Title: Proteome of whole human red blood cells before and after hypotonic dialysis loading (1 to 279 of 838)

Human red blood cells were analysed whole, as intact cell pellets, to see whether a drug-loading procedure changes their protein content. In hypotonic dialysis the cells are swollen in a low-salt buffer so that membrane pores open, a drug enters, and the cells are then resealed. Here the drug was L-asparaginase, an enzyme used against leukaemia that depletes blood asparagine; the loaded cells are called eryaspase. Non-processed cells, cells put through the procedure without drug, and asparaginase-loaded cells are pooled on this page.

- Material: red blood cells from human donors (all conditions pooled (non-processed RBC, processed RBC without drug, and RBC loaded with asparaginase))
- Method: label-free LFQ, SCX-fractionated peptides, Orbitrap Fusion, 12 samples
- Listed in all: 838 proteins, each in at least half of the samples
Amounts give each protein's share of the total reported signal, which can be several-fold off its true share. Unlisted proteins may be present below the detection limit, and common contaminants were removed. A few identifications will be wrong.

Rank,Symbol,Description,Amount (%)
1,HBB,Hemoglobin subunit beta,45
2,HBA1,Hemoglobin subunit alpha,22
3,HBD,Hemoglobin subunit delta,7.9
4,CA1,Carbonic anhydrase 1,3.4
5,PRDX2,Peroxiredoxin-2,3
6,SPTA1,"Spectrin alpha chain, erythrocytic 1",1.5
7,CAT,Catalase,1.3
8,SLC4A1,Band 3 anion transport protein,1.2
9,SPTB,"Spectrin beta chain, erythrocytic",1.1
10,CA2,Carbonic anhydrase 2,0.82
11,ANK1,Ankyrin-1,0.61
12,HBG1,Hemoglobin subunit gamma-1,0.51
13,BLVRB,Flavin reductase (NADPH),0.48
14,PRDX6,Peroxiredoxin-6,0.41
15,ACTB,"Actin, cytoplasmic 1",0.41
16,S100A6,Protein S100-A6,0.28
17,SELENBP1,Methanethiol oxidase,0.27
18,EPB42,Protein 4.2,0.23
19,LDHB,L-lactate dehydrogenase B chain,0.21
20,EPB41,Protein 4.1,0.2
21,GAPDH,Glyceraldehyde-3-phosphate dehydrogenase,0.18
22,HSPA8,Heat shock cognate 71 kDa protein,0.16
23,YWHAE,14-3-3 protein epsilon,0.16
24,SNCA,Alpha-synuclein,0.15
25,SOD1,Superoxide dismutase [Cu-Zn],0.14
26,TPI1,Triosephosphate isomerase,0.14
27,PGK1,Phosphoglycerate kinase 1,0.13
28,ALDOA,Fructose-bisphosphate aldolase A,0.13
29,BPGM,Bisphosphoglycerate mutase,0.13
30,PRDX1,Peroxiredoxin-1,0.13
31,VCP,Transitional endoplasmic reticulum ATPase,0.13
32,S100A4,Protein S100-A4,0.12
33,CALM3/CALM2/CALM1,Calmodulin-3,0.12
34,STOM,Stomatin,0.12
35,RAN,GTP-binding nuclear protein Ran,0.12
36,PNP,Purine nucleoside phosphorylase,0.12
37,SLC2A1,"Solute carrier family 2, facilitated glucose transporter member 1",0.11
38,PPIA,Peptidyl-prolyl cis-trans isomerase A,0.11
39,PARK7,Parkinson disease protein 7,0.11
40,GSTO1,Glutathione S-transferase omega-1,0.1
41,CFL1,Cofilin-1,0.1
42,UBA52/RPS27A/UBB/…,Ubiquitin-ribosomal protein eL40 fusion protein,0.096
43,TXN,Thioredoxin,0.093
44,ALDH1A1,Aldehyde dehydrogenase 1A1,0.093
45,AK1,Adenylate kinase isoenzyme 1,0.091
46,ADD2,Beta-adducin,0.078
47,GDI2,Rab GDP dissociation inhibitor beta,0.078
48,GYPA,Glycophorin-A,0.065
49,ALAD,Delta-aminolevulinic acid dehydratase,0.064
50,MDH1,"Malate dehydrogenase, cytoplasmic",0.063
51,CCT2,T-complex protein 1 subunit beta,0.063
52,RNH1,Ribonuclease inhibitor,0.063
53,ADD1,Alpha-adducin,0.061
54,TPM3,Tropomyosin alpha-3 chain,0.06
55,TGM2,Protein-glutamine gamma-glutamyltransferase 2,0.057
56,HSP90AA1,Heat shock protein HSP 90-alpha,0.057
57,APEH,Acylamino-acid-releasing enzyme,0.057
58,CAST,Calpastatin,0.056
59,DMTN,Dematin,0.055
60,USP14,Ubiquitin carboxyl-terminal hydrolase 14,0.052
61,AHCY,Adenosylhomocysteinase,0.052
62,CAND1,Cullin-associated NEDD8-dissociated protein 1,0.051
63,ENO1,Alpha-enolase,0.051
64,CCT8,T-complex protein 1 subunit theta,0.051
65,ST13/ST13P4/ST13P5,Hsc70-interacting protein,0.049
66,CAPN1,Calpain-1 catalytic subunit,0.049
67,AHSP,Alpha-hemoglobin-stabilizing protein,0.048
68,STIP1,Stress-induced-phosphoprotein 1,0.047
69,DDI2,Protein DDI1 homolog 2,0.047
70,NME1,Nucleoside diphosphate kinase A,0.047
71,EIF5A/EIF5AL1,Eukaryotic translation initiation factor 5A-1,0.046
72,RAD23A,UV excision repair protein RAD23 homolog A,0.045
73,TALDO1,Transaldolase,0.044
74,ACLY,ATP-citrate synthase,0.044
75,HSPA1B/HSPA1A,Heat shock 70 kDa protein 1B,0.043
76,PGD,"6-phosphogluconate dehydrogenase, decarboxylating",0.042
77,PKLR,Pyruvate kinase PKLR,0.041
78,USP5,Ubiquitin carboxyl-terminal hydrolase 5,0.04
79,GCLC,Glutamate--cysteine ligase catalytic subunit,0.04
80,FLOT2,Flotillin-2,0.039
81,YWHAZ,14-3-3 protein zeta/delta,0.039
82,MPP1,55 kDa erythrocyte membrane protein,0.038
83,UBA1,Ubiquitin-like modifier-activating enzyme 1,0.036
84,PSME1,Proteasome activator complex subunit 1,0.035
85,TMOD1,Tropomodulin-1,0.035
86,FLOT1,Flotillin-1,0.034
87,DDT/DDTL,D-dopachrome decarboxylase,0.034
88,PEBP1,Phosphatidylethanolamine-binding protein 1,0.032
89,PRPS1,Ribose-phosphate pyrophosphokinase 1,0.032
90,HPRT1,Hypoxanthine-guanine phosphoribosyltransferase,0.032
91,CA3,Carbonic anhydrase 3,0.029
92,ATIC,Bifunctional purine biosynthesis protein ATIC,0.029
93,CCT5,T-complex protein 1 subunit epsilon,0.029
94,SRI,Sorcin,0.028
95,CCT7,T-complex protein 1 subunit eta,0.028
96,PCMT1,Protein-L-isoaspartate(D-aspartate) O-methyltransferase,0.028
97,PSMA1,Proteasome subunit alpha type-1,0.028
98,BLVRA,Biliverdin reductase A,0.027
99,RHCE,Blood group Rh(CE) polypeptide,0.027
100,PSMA5,Proteasome subunit alpha type-5,0.027
101,PAICS,Bifunctional phosphoribosylaminoimidazole carboxylase/phosphoribosylaminoimidazole succinocarboxamide synthetase,0.027
102,PSMA7,Proteasome subunit alpha type-7,0.026
103,NSFL1C,NSFL1 cofactor p47,0.026
104,PA2G4,Proliferation-associated protein 2G4,0.026
105,HAGH,"Hydroxyacylglutathione hydrolase, mitochondrial",0.026
106,CCT6A,T-complex protein 1 subunit zeta,0.025
107,PPP2R1A,Serine/threonine-protein phosphatase 2A 65 kDa regulatory subunit A alpha isoform,0.025
108,HSPA4,Heat shock 70 kDa protein 4,0.024
109,GCLM,Glutamate--cysteine ligase regulatory subunit,0.024
110,GFUS,GDP-L-fucose synthase,0.024
111,CCT4,T-complex protein 1 subunit delta,0.023
112,TCP1,T-complex protein 1 subunit alpha,0.023
113,ACP1,Low molecular weight phosphotyrosine protein phosphatase,0.023
114,USP15,Ubiquitin carboxyl-terminal hydrolase 15,0.023
115,HMBS,Porphobilinogen deaminase,0.023
116,TBCA,Tubulin-specific chaperone A,0.022
117,ATP6V1G1,V-type proton ATPase subunit G 1,0.022
118,YWHAB,14-3-3 protein beta/alpha,0.022
119,TKT,Transketolase,0.022
120,CCT3,T-complex protein 1 subunit gamma,0.022
121,LDHA,L-lactate dehydrogenase A chain,0.021
122,UBE2V1,Ubiquitin-conjugating enzyme E2 variant 1,0.021
123,PSMA4,Proteasome subunit alpha type-4,0.021
124,UBE2O,(E3-independent) E2 ubiquitin-conjugating enzyme,0.02
125,GOT1,"Aspartate aminotransferase, cytoplasmic",0.02
126,UBE2N,Ubiquitin-conjugating enzyme E2 N,0.02
127,SKP1,S-phase kinase-associated protein 1,0.02
128,HEBP1,Heme-binding protein 1,0.02
129,ADSL,Adenylosuccinate lyase,0.019
130,GPX1,Glutathione peroxidase 1,0.019
131,ABHD14B,Putative protein-lysine deacylase ABHD14B,0.019
132,PIP4K2A,Phosphatidylinositol 5-phosphate 4-kinase type-2 alpha,0.019
133,TPP2,Tripeptidyl-peptidase 2,0.019
134,CCS,Copper chaperone for superoxide dismutase,0.019
135,PSMC2,26S proteasome regulatory subunit 7,0.018
136,EIF4A1,Eukaryotic initiation factor 4A-I,0.018
137,MYH9,Myosin-9,0.018
138,PITHD1,PITH domain-containing protein 1,0.018
139,LXN,Latexin,0.018
140,GLOD4,Glyoxalase domain-containing protein 4,0.018
141,OLA1,Obg-like ATPase 1,0.018
142,CD47,Leukocyte surface antigen CD47,0.018
143,LTA4H,Leukotriene A-4 hydrolase,0.017
144,NAPA,Alpha-soluble NSF attachment protein,0.017
145,ARF1/ARF3,ADP-ribosylation factor 1,0.017
146,PSME2,Proteasome activator complex subunit 2,0.017
147,PGM2,Phosphopentomutase,0.017
148,OXSR1,Serine/threonine-protein kinase OSR1,0.017
149,CAPNS1,Calpain small subunit 1,0.016
150,PSMA6,Proteasome subunit alpha type-6,0.016
151,PSMD2,26S proteasome non-ATPase regulatory subunit 2,0.016
152,DPP3,Dipeptidyl peptidase 3,0.016
153,SH3BGRL,Adapter SH3BGRL,0.016
154,MTPN,Myotrophin,0.016
155,PSMA3,Proteasome subunit alpha type-3,0.016
156,PDCD6IP,Programmed cell death 6-interacting protein,0.016
157,HBQ1,Hemoglobin subunit theta-1,0.015
158,SH3GLB2,Endophilin-B2,0.015
159,RANBP1,Ran-specific GTPase-activating protein,0.015
160,PSMD9,26S proteasome non-ATPase regulatory subunit 9,0.015
161,NAPRT,Nicotinate phosphoribosyltransferase,0.015
162,PSMB5,Proteasome subunit beta type-5,0.015
163,PTPA,Serine/threonine-protein phosphatase 2A activator,0.014
164,KEL,Kell blood group glycoprotein,0.014
165,ANXA7,Annexin A7,0.014
166,PSMB1,Proteasome subunit beta type-1,0.014
167,CLIC1,Chloride intracellular channel protein 1,0.014
168,CLTC,Clathrin heavy chain 1,0.014
169,YOD1,Ubiquitin thioesterase OTU1,0.014
170,ESD,S-formylglutathione hydrolase,0.014
171,UBAC1,Ubiquitin-associated domain-containing protein 1,0.014
172,UBE2L3,Ubiquitin-conjugating enzyme E2 L3,0.013
173,MTHFD1,"C-1-tetrahydrofolate synthase, cytoplasmic",0.013
174,NUTF2,Nuclear transport factor 2,0.013
175,FBXO7,F-box only protein 7,0.013
176,AGO2,Protein argonaute-2,0.013
177,PSMB7,Proteasome subunit beta type-7,0.013
178,PSMC1,26S proteasome regulatory subunit 4,0.013
179,GMPR,GMP reductase 1,0.012
180,GSR,"Glutathione reductase, mitochondrial",0.012
181,PSMC3,26S proteasome regulatory subunit 6A,0.012
182,MPST,3-mercaptopyruvate sulfurtransferase,0.012
183,G6PD,Glucose-6-phosphate 1-dehydrogenase,0.012
184,FN3K,Fructosamine-3-kinase,0.012
185,KPNB1,Importin subunit beta-1,0.012
186,NAP1L4,Nucleosome assembly protein 1-like 4,0.012
187,PAFAH1B3,Platelet-activating factor acetylhydrolase IB subunit alpha1,0.012
188,PGAM1,Phosphoglycerate mutase 1,0.011
189,GSS,Glutathione synthetase,0.011
190,PSMA2,Proteasome subunit alpha type-2,0.011
191,RPIA,Ribose-5-phosphate isomerase,0.011
192,MSN,Moesin,0.011
193,SLC14A1,Urea transporter 1,0.011
194,GLO1,Lactoylglutathione lyase,0.011
195,PSMB6,Proteasome subunit beta type-6,0.011
196,PSMD11,26S proteasome non-ATPase regulatory subunit 11,0.01
197,PSMC6,26S proteasome regulatory subunit 10B,0.01
198,NSF,Vesicle-fusing ATPase,0.01
199,YWHAG,14-3-3 protein gamma,0.01
200,TXNL1,Thioredoxin-like protein 1,0.01
201,PFKL,"ATP-dependent 6-phosphofructokinase, liver type",0.01
202,DNM2,Dynamin-2,0.01
203,PSMD1,26S proteasome non-ATPase regulatory subunit 1,0.01
204,GGCT,Gamma-glutamylcyclotransferase,0.0099
205,ALB,Albumin,0.0099
206,COPS4,COP9 signalosome complex subunit 4,0.0098
207,APRT,Adenine phosphoribosyltransferase,0.0097
208,YWHAQ,14-3-3 protein theta,0.0097
209,GYPC,Glycophorin-C,0.0097
210,TAGLN2,Transgelin-2,0.0096
211,RAB1A,Ras-related protein Rab-1A,0.0096
212,ALDH16A1,Aldehyde dehydrogenase family 16 member A1,0.0095
213,ALDH9A1,4-trimethylaminobutyraldehyde dehydrogenase,0.0092
214,FH,"Fumarate hydratase, mitochondrial",0.0092
215,PSMD3,26S proteasome non-ATPase regulatory subunit 3,0.0092
216,MTAP,S-methyl-5'-thioadenosine phosphorylase,0.009
217,PSMF1,Proteasome inhibitor PI31 subunit,0.009
218,ACTC1/ACTG2/ACTA2/…,"Actin, alpha cardiac muscle 1",0.009
219,UGP2,UTP--glucose-1-phosphate uridylyltransferase,0.0089
220,CYB5A,Cytochrome b5,0.0087
221,PSMC5,26S proteasome regulatory subunit 8,0.0087
222,ATG3,Ubiquitin-like-conjugating enzyme ATG3,0.0087
223,CNRIP1,CB1 cannabinoid receptor-interacting protein 1,0.0086
224,RNF123,E3 ubiquitin-protein ligase RNF123,0.0085
225,PRMT5,Protein arginine N-methyltransferase 5,0.0085
226,ARG1,Arginase-1,0.0084
227,UCHL3,Ubiquitin carboxyl-terminal hydrolase isozyme L3,0.0084
228,ATP2B4,Plasma membrane calcium-transporting ATPase 4,0.0083
229,RAB6A,Ras-related protein Rab-6A,0.0083
230,DDB1,DNA damage-binding protein 1,0.0083
231,PSMB4,Proteasome subunit beta type-4,0.0079
232,RAP2B,Ras-related protein Rap-2b,0.0078
233,PSMB2,Proteasome subunit beta type-2,0.0078
234,XPO7,Exportin-7,0.0077
235,CAPZB,F-actin-capping protein subunit beta,0.0077
236,GLRX,Glutaredoxin-1,0.0076
237,USP9X,Ubiquitin carboxyl-terminal hydrolase 9X,0.0076
238,PSMC4,26S proteasome regulatory subunit 6B,0.0076
239,PSMD5,26S proteasome non-ATPase regulatory subunit 5,0.0076
240,RUVBL2,RuvB-like 2,0.0076
241,PAFAH1B1,Platelet-activating factor acetylhydrolase IB subunit beta,0.0075
242,CUL3,Cullin-3,0.0074
243,RDX,Radixin,0.0074
244,HINT1,Adenosine 5'-monophosphoramidase HINT1,0.0072
245,PEPD,Xaa-Pro dipeptidase,0.0072
246,AP2B1,AP-2 complex subunit beta,0.0072
247,TKFC,Triokinase/FMN cyclase,0.0071
248,LCP1,Plastin-2,0.0071
249,RAP1A,Ras-related protein Rap-1A,0.0071
250,PRPSAP2,Phosphoribosyl pyrophosphate synthase-associated protein 2,0.007
251,CBR1,Carbonyl reductase [NADPH] 1,0.007
252,ARHGDIB,Rho GDP-dissociation inhibitor 2,0.007
253,PSMB3,Proteasome subunit beta type-3,0.0069
254,UBR4,E3 ubiquitin-protein ligase UBR4,0.0069
255,GLRX3,Glutaredoxin-3,0.0068
256,ACAT2,"Acetyl-CoA acetyltransferase, cytosolic",0.0068
257,GAPVD1,GTPase-activating protein and VPS9 domain-containing protein 1,0.0068
258,CAPZA1,F-actin-capping protein subunit alpha-1,0.0067
259,NPEPPS,Puromycin-sensitive aminopeptidase,0.0066
260,PGM2L1,"Glucose 1,6-bisphosphate synthase",0.0066
261,XPO1,Exportin-1,0.0066
262,AKR7A2,Aflatoxin B1 aldehyde reductase member 2,0.0066
263,CDC42,Cell division control protein 42 homolog,0.0065
264,CRLF3,Cytokine receptor-like factor 3,0.0065
265,GSTP1,Glutathione S-transferase P,0.0064
266,PPA1,Inorganic pyrophosphatase,0.0063
267,BOLA2,BolA-like protein 2,0.0063
268,ALDOC,Fructose-bisphosphate aldolase C,0.0062
269,GET3,ATPase GET3,0.0062
270,COPS3,COP9 signalosome complex subunit 3,0.0062
271,GPI,Glucose-6-phosphate isomerase,0.0062
272,SH3BGRL3,SH3 domain-binding glutamic acid-rich-like protein 3,0.0062
273,FSCN1,Fascin,0.0061
274,CAP1,Adenylyl cyclase-associated protein 1,0.006
275,IPO9,Importin-9,0.006
276,IPO5,Importin-5,0.006
277,DCTN2,Dynactin subunit 2,0.0059
278,IPO7,Importin-7,0.0058
279,SACM1L,Phosphatidylinositol-3-phosphatase SAC1,0.0057

Haemoglobin chains dominate, as expected for cells that are mostly haemoglobin, followed by carbonic anhydrase 1, peroxiredoxin-2 and catalase. Glycolytic enzymes and bisphosphoglycerate mutase, which makes the oxygen-affinity regulator 2,3-bisphosphoglycerate, fall in the upper ranks, alongside the spectrin–ankyrin–band 3 membrane skeleton. Haemoglobin delta shares most of its peptides with the beta chain, so its share may be overstated.